## Rattus norvegicus Kpna1 Importin subunit alpha-5 [P83953]

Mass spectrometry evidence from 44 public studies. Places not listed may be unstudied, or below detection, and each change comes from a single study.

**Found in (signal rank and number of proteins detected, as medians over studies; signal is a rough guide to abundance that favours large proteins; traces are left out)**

  lateral septum	rank 1100 of 3800 (1 study)
  NR8383 cells	rank 1600 of 6000 (1 study)
  INS-1 832/13 cells	rank 1200 of 3200 (1 study)
  prostate	rank 1400 of 3900 (1 study)
  left ventricle	rank 1700 of 5400 (1 study)
  right atrium	rank 1800 of 5700 (1 study)
  muscle	rank 930 of 1400 (1 study)
  frontal cortex	rank 1900 of 5800 (2 studies, 1000 to 2800)
  left atrium	rank 2000 of 5600 (1 study)
  spleen	rank 1400 of 2600 (1 study)
  right ventricle	rank 2100 of 5300 (1 study)
  testis	rank 1600 of 2900 (3 studies, 1400 to 3500)
  skeletal muscle	rank 1500 of 2600 (2 studies, 1000 to 2000)
  neocortex	rank 1700 of 3300 (1 study)
  cardiomyocytes	rank 2200 of 4700 (2 studies, 1600 to 2800)
  lung	rank 2300 of 5100 (3 studies, 1700 to 3100)
  kidney	rank 1700 of 2800 (2 studies, 1600 to 1800)
  liver	rank 1900 of 3400 (5 studies, 1300 to 4300)
  PC12 cells	rank 1700 of 2700 (2 studies, 1200 to 2300)
  hippocampus	rank 2200 of 4400 (6 studies, 1600 to 2800)
  heart left ventricle	rank 1900 of 3000 (2 studies, 1600 to 2100)
  heart	rank 2300 of 4400 (7 studies, 1000 to 3000)
  primitive heart tube	rank 2900 of 7100 (1 study)
  spinal cord	rank 2500 of 4600 (2 studies, 1800 to 3200)
  cultured neuronal cells	rank 3000 of 6300 (1 study)
  bone marrow mesenchymal stromal cells	rank 3300 of 7300 (1 study)
  INS-1 cells	rank 2800 of 5000 (1 study)
  atrial cardiomyocytes	rank 2700 of 4400 (1 study)
  heart primordium	rank 3500 of 7200 (1 study)
  submandibular gland	rank 2800 of 4700 (1 study)
  thymus	rank 2700 of 3800 (1 study)
  INS-1E cells	rank 4400 of 10000 (1 study)
  glomerulus	rank 3800 of 6200 (1 study)
  kidney tubules	rank 4100 of 5900 (1 study)
  neurointermediate lobe of pituitary	rank 4800 of 7000 (1 study)

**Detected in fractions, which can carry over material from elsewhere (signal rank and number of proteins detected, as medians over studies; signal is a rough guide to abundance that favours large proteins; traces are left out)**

  cultured neuronal cells, culture medium	rank 600 of 2900 (1 study)
  frontal cortex, synaptosomes	rank 1300 of 6700 (1 study)
  INS-1E cells, nucleus	rank 1600 of 9300 (1 study)

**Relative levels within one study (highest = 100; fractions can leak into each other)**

  skeletal muscle 100, lung 53, testis 48, kidney 36
  fractions of INS-1E cells: nucleus 100, cytoplasm 26, whole 18, membranes 7

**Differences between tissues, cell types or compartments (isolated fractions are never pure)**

  Rattus norvegicus INS-1E cells; membrane fraction vs total lysate: 3-fold lower (n=3)
  Rattus norvegicus INS-1E cells; nucleus vs total lysate: 5.4-fold higher (n=3)
  Rattus norvegicus; liver vs brain: 2.2-fold lower (n=8, technical repeats)
  Rattus norvegicus; skeletal muscle vs heart: 2.2-fold higher (n=8, technical repeats)
  Rattus norvegicus; leg muscle vs kidney: 2.9-fold higher (n=4)